Title: TRMT1-like protein (TRMT1L), Gallus gallus [A0A8V0ZPD7]

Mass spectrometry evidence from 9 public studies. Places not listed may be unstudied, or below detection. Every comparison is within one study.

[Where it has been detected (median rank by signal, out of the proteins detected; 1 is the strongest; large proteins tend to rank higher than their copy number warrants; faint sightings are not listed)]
- chondrogenic micromass culture	no. 1200 of 5900 (1 study)
- DT40 cells	no. 1100 of 5100 (2 studies, 1000 to 1200)
- midbrain	no. 1400 of 5800 (1 study)
- bursa of Fabricius (Gallus gallus with Reticuloendotheliosis virus)	no. 1400 of 5600 (1 study)
- embryonic fibroblasts	no. 1000 of 2300 (1 study)
- brain	no. 2400 of 6300 (1 study)
- liver	no. 2900 of 5300 (1 study)

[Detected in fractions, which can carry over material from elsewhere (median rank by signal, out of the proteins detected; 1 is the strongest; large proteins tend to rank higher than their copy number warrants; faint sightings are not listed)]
- DT40 cells, chromatin	no. 980 of 4200 (1 study)

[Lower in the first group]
- chondrogenic micromass cultures from chicken embryonic limb bud chondroprogenitor cells; day 15 vs day 1 of chondrogenic culture: 1.6× (n=3)

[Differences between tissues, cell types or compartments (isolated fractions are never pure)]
- Gallus gallus embryo cells; migrasomes (collagen) vs cell body: 1.3× lower (n=3)
- Gallus gallus embryo cells; migrasomes (trypsin) vs cell body: 1.4× lower (n=2)